CL 18:1_18:2_18:2_18:2

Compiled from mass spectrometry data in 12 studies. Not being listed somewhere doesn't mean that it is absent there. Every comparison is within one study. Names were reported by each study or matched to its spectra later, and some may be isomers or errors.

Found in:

  liver (Mus musculus)	3 studies
  kidney (Mus musculus)	2 studies
  white adipose tissue (Mus musculus)	2 studies
  heart (Mus musculus)	2 studies
  Abram cells (Canis lupus familiaris)	1 study
  Angus cells (Canis lupus familiaris)	1 study
  Bliley cells (Canis lupus familiaris)	1 study
  C2 cells (Canis lupus familiaris)	1 study
  CML10C2 cells (Canis lupus familiaris)	1 study
  CML6M cells (Canis lupus familiaris)	1 study
  CMT12 cells (Canis lupus familiaris)	1 study
  CMT27 cells (Canis lupus familiaris)	1 study
  CTAC cells (Canis lupus familiaris)	1 study
  Cindy-HSA cells (Canis lupus familiaris)	1 study
  D17 cells (Canis lupus familiaris)	1 study
  DH82 cells (Canis lupus familiaris)	1 study
  Den-HSA cells (Canis lupus familiaris)	1 study
  Gracie cells (Canis lupus familiaris)	1 study
  HMPOS cells (Canis lupus familiaris)	1 study
  Jones cells (Canis lupus familiaris)	1 study
  Moresco cells (Canis lupus familiaris)	1 study
  Nike cells (Canis lupus familiaris)	1 study
  OS24 cells (Canis lupus familiaris)	1 study
  OSA8 cells (Canis lupus familiaris)	1 study
  PARKS cells (Canis lupus familiaris)	1 study
  Tyler1 cells (Canis lupus familiaris)	1 study
  Tyler2 cells (Canis lupus familiaris)	1 study
  Yamane cells (Canis lupus familiaris)	1 study
  A549 cells (Homo sapiens)	1 study
  A549 cells (Homo sapiens with Rickettsia parkeri)	1 study
  adrenal gland (Mus musculus)	1 study
  brain (Mus musculus)	1 study
  brown adipose tissue (Mus musculus)	1 study
  ear skin (Mus musculus)	1 study
  eye (Mus musculus)	1 study
  skeletal muscle (Mus musculus)	1 study
  small intestine (Mus musculus)	1 study
  testis (Mus musculus)	1 study
  lung airways (Mus musculus)	1 study
  adipose tissue (Mus musculus)	1 study
  liver tumor (Mus musculus)	1 study

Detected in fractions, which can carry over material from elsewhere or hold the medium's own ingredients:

  HEK293T cells, mitochondria (Homo sapiens)	1 study
  frontal cortex, extracellular vesicles (Homo sapiens)	1 study
  heart, mitochondria (Mus musculus)	1 study

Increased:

  linoleic acid (50 µM, 72 h) vs BSA vehicle, in mitochondria-enriched fractions from human HEK293T cells expressing doxycycline-induced NDUFA1-EGFP: 2.7x (n=6)
  Fads2 knockout vs wild type, in testis of 8-10 week old male C57BL/6J mice: 2.1x (n=3)